== N-Acetylserine ==

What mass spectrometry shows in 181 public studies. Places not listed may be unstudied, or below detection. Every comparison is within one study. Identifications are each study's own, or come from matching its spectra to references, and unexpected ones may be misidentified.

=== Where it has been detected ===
* blood plasma (Homo sapiens) — 18 studies
* blood serum (Mus musculus) — 11 studies
* blood serum (Homo sapiens) — 9 studies
* liver (Mus musculus) — 9 studies
* blood plasma (Mus musculus) — 7 studies
* K562 cells (Homo sapiens) — 6 studies
* feces (Homo sapiens) — 6 studies
* urine (Homo sapiens) — 5 studies
* cecal contents (Mus musculus) — 5 studies
* kidney (Mus musculus) — 4 studies
* blood (Homo sapiens) — 3 studies
* urine (Mus musculus) — 3 studies
* cerebrospinal fluid (Mus musculus) — 3 studies
* gastrocnemius muscle (Mus musculus) — 3 studies
* skeletal muscle (Bos taurus) — 2 studies
* blood serum (Canis lupus familiaris) — 2 studies
* cerebrospinal fluid (Homo sapiens) — 2 studies
* HEK293 cells (Homo sapiens) — 2 studies
* lung (Mus musculus) — 2 studies
* feces (Mus musculus) — 2 studies
* small intestine contents (Mus musculus) — 2 studies
* heart (Mus musculus) — 2 studies
* retina (Mus musculus) — 2 studies
* colon contents (Mus musculus) — 2 studies
* right ventricle (Rattus norvegicus) — 2 studies
* edible part (Allium cepa) — 1 study
* whole animal (Aphaenogaster picea) — 1 study
* edible part (Beta vulgaris) — 1 study
* uterine fluid (Bos taurus) — 1 study
* whole animal (Caenorhabditis elegans) — 1 study
* L1 larva (Caenorhabditis elegans) — 1 study
* MDCK cells (Canis lupus familiaris) — 1 study
* blood plasma (Capra hircus) — 1 study
* edible part (Capsicum annuum) — 1 study
* larva (Danio rerio) — 1 study
* edible part (Daucus carota) — 1 study
* cultured cells (Eggerthella lenta) — 1 study
* cultured cells (Escherichia coli) — 1 study
* edible part (Fragaria x ananassa) — 1 study
* cultured cells (Fusobacterium nucleatum) — 1 study
* edible part (Glycine max) — 1 study
* latex (Hevea brasiliensis) — 1 study
* scalp (Homo sapiens) — 1 study
* AML cell lines (Homo sapiens) — 1 study
* keratinocytes (Homo sapiens) — 1 study
* melanoma cells (Homo sapiens) — 1 study
* sputum (Homo sapiens) — 1 study
* pancreatic cyst fluid (Homo sapiens) — 1 study
* BeWo cells (Homo sapiens) — 1 study
* induced neurons (Homo sapiens) — 1 study
* pluripotent stem cells (Homo sapiens) — 1 study
* prostate (Homo sapiens) — 1 study
* muscle (Homo sapiens) — 1 study
* blood serum (Homo sapiens with Plasmodium falciparum) — 1 study
* liver (Homo sapiens) — 1 study
* breast milk (Homo sapiens) — 1 study
* 8988T cells (Homo sapiens) — 1 study
* HK-2 cells (Homo sapiens) — 1 study
* 786-O cells (Homo sapiens) — 1 study
* 786-M1A cells (Homo sapiens) — 1 study
* 786-M2A cells (Homo sapiens) — 1 study
* HOG cells (Homo sapiens) — 1 study
* midbrain organoids (Homo sapiens) — 1 study
* neutrophils (Homo sapiens) — 1 study
* thyroid (Homo sapiens) — 1 study
* fallopian tube epithelial cells (Homo sapiens) — 1 study
* ovarian cancer cells (Homo sapiens) — 1 study
* left ventricle (Homo sapiens) — 1 study
* rectal tumor (Homo sapiens) — 1 study
* KURAMOCHI cells (Homo sapiens) — 1 study
* skin-derived cells (Homo sapiens) — 1 study
* lymphoblastoid cells (Homo sapiens) — 1 study
* iPSC-derived microglia (Homo sapiens) — 1 study
* red blood cells (Homo sapiens with Plasmodium falciparum) — 1 study
* HEK293T cells (Homo sapiens) — 1 study
* IMR-90 cells (Homo sapiens) — 1 study
* clear cell renal cell carcinoma (Homo sapiens) — 1 study
* kidney (Homo sapiens) — 1 study
* iPSC-derived forebrain excitatory neurons (Homo sapiens) — 1 study
* MDA-MB-231 cells (Homo sapiens) — 1 study
* PC-3 cells (Homo sapiens) — 1 study
* SEM cells (Homo sapiens) — 1 study
* edible part (Lactuca sativa) — 1 study
* CD8 T cells (Mus musculus) — 1 study
* NIH-3T3 cells (Mus musculus) — 1 study
* glioblastoma neurospheres (Mus musculus) — 1 study
* placenta (Mus musculus) — 1 study
* cecal contents (Mus musculus with Clostridioides difficile) — 1 study
* kidney cortex (Mus musculus) — 1 study
* urine (Mus musculus with Clostridium sporogenes) — 1 study
* blood plasma (Mus musculus with Plasmodium chabaudi) — 1 study
* CD4+ T cells (Mus musculus) — 1 study
* cecum (Mus musculus with Escherichia coli) — 1 study
* cecum (Mus musculus) — 1 study
* intestinal epithelial cells (Mus musculus) — 1 study
* Fh1fl/fl cells (Mus musculus) — 1 study
* Fh1-/- cells (Mus musculus) — 1 study
* kidney epithelial cells (Mus musculus) — 1 study
* heart ventricle (Mus musculus) — 1 study
* skeletal muscle (Mus musculus) — 1 study
* subcutaneous adipose tissue (Mus musculus) — 1 study
* mesenchymal stem cells (Mus musculus) — 1 study
* spleen B cells (Mus musculus) — 1 study
* spleen (Mus musculus) — 1 study
* tumor-associated myeloid cells (Mus musculus) — 1 study
* cecal contents (Mus musculus with Eggerthella lenta) — 1 study
* large intestine contents (Mus musculus) — 1 study
* large intestine contents (Mus musculus with Eggerthella lenta) — 1 study
* small intestine contents (Mus musculus with Eggerthella lenta) — 1 study
* choroid plexus (Mus musculus) — 1 study
* cultured kidney cells (Mus musculus) — 1 study
* bone marrow-derived macrophages (Mus musculus) — 1 study
* HY19636 cells (Mus musculus) — 1 study
* MEL cells (Mus musculus) — 1 study
* embryonic liver (Mus musculus) — 1 study
* embryonic cerebrospinal fluid (Mus musculus) — 1 study
* colon mucosa (Mus musculus) — 1 study
* extraocular muscle (Mus musculus) — 1 study
* quadriceps muscle (Mus musculus) — 1 study
* stomach contents (Mus musculus) — 1 study
* proximal small intestine contents (Mus musculus) — 1 study
* mid small intestine contents (Mus musculus) — 1 study
* distal small intestine contents (Mus musculus) — 1 study
* feces (Mus musculus with Limosilactobacillus reuteri) — 1 study
* bronchoalveolar lavage fluid (Mus musculus) — 1 study
* Pfa1 cells (Mus musculus) — 1 study
* extensor digitorum longus muscle (Mus musculus) — 1 study
* soleus muscle (Mus musculus) — 1 study
* lung tumor-derived cell lines (Mus musculus) — 1 study
* brain (Mus musculus) — 1 study
* small cell lung cancer cells (Mus musculus) — 1 study
* splenic Tfh cells (Mus musculus) — 1 study
* edible part (Musa acuminata) — 1 study
* edible part (Ocimum basilicum) — 1 study
* rumen fluid (Ovis aries) — 1 study
* edible part (Phaseolus vulgaris) — 1 study
* fruit (Phoenix dactylifera) — 1 study
* edible part (Prunus persica) — 1 study
* edible part (Pyrus communis) — 1 study
* amniotic fluid (Rattus norvegicus) — 1 study
* hippocampus (Rattus norvegicus) — 1 study
* kidney (Rattus norvegicus) — 1 study
* blood serum (Rattus norvegicus) — 1 study
* blood plasma (Rattus norvegicus) — 1 study
* INS-1 832/13 cells (Rattus norvegicus) — 1 study
* edible part (Solanum lycopersicum) — 1 study
* edible part (Solanum tuberosum) — 1 study
* edible part (Spinacia oleracea) — 1 study
* cultured cells (Staphylococcus aureus) — 1 study
* blood plasma (Tamiasciurus hudsonicus) — 1 study
* flag leaf (Triticum aestivum) — 1 study
* whole tadpole (Xenopus tropicalis) — 1 study
* edible part (Zea mays) — 1 study
* feces (microbial community with Homo sapiens) — 1 study
* seawater (microbial community) — 1 study
* sea ice (microbial community) — 1 study

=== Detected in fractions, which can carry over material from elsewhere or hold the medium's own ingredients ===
* cultured cells, culture medium (Akkermansia muciniphila) — 1 study
* cultured cells, culture medium (Bacteroides caecimuris) — 1 study
* cultured cells, culture medium (Clostridium innocuum) — 1 study
* cultured cells, culture medium (Eggerthella lenta) — 1 study
* cultured cells, ethyl acetate extract of culture broth (Escherichia coli) — 1 study
* cultured cells, culture medium (Escherichia coli) — 1 study
* cultured cells, culture medium (Limosilactobacillus reuteri) — 1 study
* cultured cells, culture medium (Muribaculum intestinale) — 1 study
* heart interstitial fluid, interstitial fluid (Mus musculus) — 1 study
* kidney interstitial fluid, interstitial fluid (Mus musculus) — 1 study
* liver interstitial fluid, interstitial fluid (Mus musculus) — 1 study
* lung interstitial fluid, interstitial fluid (Mus musculus) — 1 study
* mesenchymal stem cells, cytosol (Mus musculus) — 1 study
* mesenchymal stem cells, mitochondria (Mus musculus) — 1 study
* culture medium (Mus musculus) — 1 study
* cultured cells, culture medium (Veillonella parvula) — 1 study

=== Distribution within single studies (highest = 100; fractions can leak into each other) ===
* Mus musculus: liver 100, lung 78, kidney 74, heart 39

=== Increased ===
* diabetic vs healthy, both fasted [serum of pet dogs]: 1.7× (n=9)
* cachectic vs non-cachectic C26 tumor, both on isocaloric feeding [serum of adult male CD2F1 mice bearing C26 colon carcinoma tumors]: 1.6× (n=10)
* tamoxifen (24 h, FOXO1-ER activation) vs vehicle [C2C12 myoblasts expressing FOXO1-estrogen receptor fusion protein]: 2.5× (n=3)
* amoxicillin vs vehicle [luminal contents of the cecum of C57BL/6 mice]: 2.5× (n=6)
* Clostridium innocuum culture vs uninoculated medium [culture supernatant of Clostridium innocuum grown anaerobically in modified BHI broth vs uninoculated modified BHI broth processed like culture supernatants]: 34× (n=4)
* Bacteroides caecimuris culture vs uninoculated medium [culture supernatant of Bacteroides caecimuris grown anaerobically in modified BHI broth vs uninoculated modified BHI broth processed like culture supernatants]: 9.8× (n=4)
* Limosilactobacillus reuteri culture vs uninoculated medium [culture supernatant of Lactobacillus reuteri grown anaerobically in modified BHI broth vs uninoculated modified BHI broth processed like culture supernatants]: 64× (n=4)
* Muribaculum intestinale culture vs uninoculated medium [culture supernatant of Muribaculum intestinale grown anaerobically in modified BHI broth vs uninoculated modified BHI broth processed like culture supernatants]: 5× (n=4)
* Akkermansia muciniphila culture vs uninoculated medium [culture supernatant of Akkermansia muciniphila grown anaerobically in modified BHI broth vs uninoculated modified BHI broth processed like culture supernatants]: 7.2× (n=4)
* 48 h vs 6 h of growth in Mega-R medium [anaerobic liquid cultures of Eggerthella lenta (cells and medium)]: 1.8× (n=3)
* high-cellulose purified diet vs low-fiber purified diet, both with anti-PD-1 [feces of female C57BL/6J mice bearing subcutaneous tumors]: 1.8× (n=6)
* high-cellulose purified diet with 8% inulin vs low-fiber purified diet, both with anti-PD-1 [feces of female C57BL/6J mice bearing subcutaneous tumors]: 15× (n=6)
* 48 h fasting vs control [gastrocnemius muscle of 4-month-old male C57BL/6J mice]: 1.6× (n=4)
* 11-day hindlimb immobilization vs control [gastrocnemius muscle of 4-month-old male FoxO1,3,4flox/flox mice]: 1.9× (n=4)
* KPC tumor-bearing vs saline control, young mice [gastrocnemius muscle of young (8-week-old) male mice]: 1.7× (n=5)
* moderate hyperglycemia (intensive insulin) vs severe hyperglycemia (standard insulin) in streptozotocin diabetes [kidney cortex of male Sprague Dawley rats]: 1.5× (n=12)
* ndufs2-/- vs wild type [whole 7-day-old zebrafish larvae]: 7.8× (n=3)
* human IMPDH2 S160del overexpression vs uninjected [whole stage 41 Xenopus tropicalis tadpoles]: 1.8× (n=5)
* human IMPDH2 S160del vs wild-type human IMPDH2 overexpression [whole stage 41 Xenopus tropicalis tadpoles]: 1.5× (n=5)

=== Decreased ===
* 786-M1A ccRCC cells vs HK2 renal epithelial cells [human 786-M1A clear cell renal carcinoma metastatic cells cultured in Plasmax with 2.5% FBS vs human HK2 renal proximal tubule epithelial cells cultured in Plasmax with 2.5% FBS]: 1.5× (n=12)
* 786-M2A ccRCC cells vs HK2 renal epithelial cells [human 786-M2A clear cell renal carcinoma metastatic cells cultured in Plasmax with 2.5% FBS vs human HK2 renal proximal tubule epithelial cells cultured in Plasmax with 2.5% FBS]: 1.8× (n=12)
* high-fat diet for 10 weeks vs chow diet, both in adult mice [blood plasma of male C57BL/6 mice]: 3.5× (n=10)
* 24 h after C. difficile challenge vs before challenge [cecal content of cefoperazone-treated adult C57BL/6 mice]: 11× (n=7)
* 30 h after C. difficile challenge vs before challenge [cecal content of cefoperazone-treated adult C57BL/6 mice]: 15× (n=7)
* VISA mutant 2 vs parent strain MM66 [cells of Staphylococcus aureus hVISA strain MM66]: 2.2× (n=3)
* Enterocloster clostridioformis culture vs uninoculated medium [culture supernatant of Enterocloster clostridioformis grown anaerobically in modified BHI broth vs uninoculated modified BHI broth processed like culture supernatants]: 1.8× (n=4)
* 48 h vs 6 h of growth in CHG medium [anaerobic liquid cultures of Fusobacterium nucleatum (cells and medium)]: 1.5× (n=3)
* 48 h vs 6 h of growth in Mega medium [anaerobic liquid cultures of Fusobacterium nucleatum (cells and medium)]: 6.2× (n=3)
* Fh1 knockout vs Fh1fl/fl, both with non-targeting siRNA [mouse Fh1-/- kidney-derived cell clones CL1 and CL19 vs mouse Fh1fl/fl kidney-derived cells]: 2.2× (n=5)
* SLU-PP-915 vs vehicle, both after transverse aortic constriction [heart tissue of mice]: 2.1× (n=5)
* UQCRC1 knockout vs wild type [human HEK293T cells]: 2.8× (n=6)
* BAY 2402234 vs DMSO, in empty-vector cells [human HOG oligodendroglioma cells expressing empty vector]: 1.7× (n=8)
* BAY 2402234 vs DMSO, in IDH1 R132H cells [human HOG oligodendroglioma cells expressing IDH1 R132H]: 1.7× (n=8)
* DON vs untreated [HY19636 mouse pancreatic ductal adenocarcinoma cells]: 1.5× (n=3)
* DRP-104 vs untreated [HY19636 mouse pancreatic ductal adenocarcinoma cells]: 2.3× (n=3)
* 100 nM folic acid vs 2,000 nM folic acid (6 days) [human K562 cells cultured in RPMI]: 5.2× (n=4)
* 100 nM folic acid for 4 days vs 2,000 nM folic acid [human K562 cells]: 3.4× (n=4)
* 100 nM folic acid for 8 days vs 2,000 nM folic acid [human K562 cells]: 5.2× (n=3)
* severe hyperglycemia (streptozotocin diabetes, standard insulin) vs non-diabetic control [kidney cortex of male Sprague Dawley rats]: 1.9× (n=12)
* Fh1 knockout vs Fh1 floxed, both with Cas9 only [Fh1 floxed mouse kidney epithelial cells expressing Cas9]: 2.5× (n=3)
* olaparib-resistant (T320) vs drug-naive parental, both off drug [human Kuramochi ovarian cancer cells adapted to 320 uM olaparib vs human Kuramochi ovarian cancer cells, drug-naive parental]: 2× (n=3)
* 100 nM folic acid for 2 days vs 2,000 nM folic acid [mouse erythroleukemia (MEL) cells in culture]: 1.9× (n=4)
* 100 nM folic acid for 4 days vs 2,000 nM folic acid [mouse erythroleukemia (MEL) cells in culture]: 2.7× (n=4)
* 100 nM folic acid for 6 days vs 2,000 nM folic acid [mouse erythroleukemia (MEL) cells in culture]: 3.2× (n=3)
* 100 nM folic acid for 8 days vs 2,000 nM folic acid [mouse erythroleukemia (MEL) cells in culture]: 3.3× (n=3)
* hypoxia vs normoxia [bone marrow mesenchymal stem cells from mouse, commercially obtained, cultured]: 1.5× (n=4)
* 6-mercaptopurine (24 h) vs none, both with BCS [human SEM B-cell acute lymphoblastic leukemia cells]: 1.7× (n=3)
* ASCL1-high neuroendocrine floaters vs ASCL1-low non-neuroendocrine stickers [small cell lung cancer cells derived from Rb1/Trp53 floxed (RP) mouse tumours]: 2.1× (n=10)
* radiation plus nanoparticle therapy vs radiation alone [Gr1-positive tumor-associated myeloid cells isolated by magnetic beads from brain tumors of glioma-bearing mice]: 2.5× (n=3)

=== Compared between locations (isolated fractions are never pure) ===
* kidney vs liver [Mus musculus]: 1.7× lower (n=3)
* kidney vs heart interstitial fluid [Mus musculus interstitial fluid]: 2.1× higher (n=8)
* liver vs heart [Mus musculus]: 2.2× higher (n=8)
* liver vs heart interstitial fluid [Mus musculus interstitial fluid]: 1.6× higher (n=8)
* lung vs heart [Mus musculus]: 2.2× higher (n=7)
* lung vs heart interstitial fluid [Mus musculus interstitial fluid]: 1.7× higher (n=8)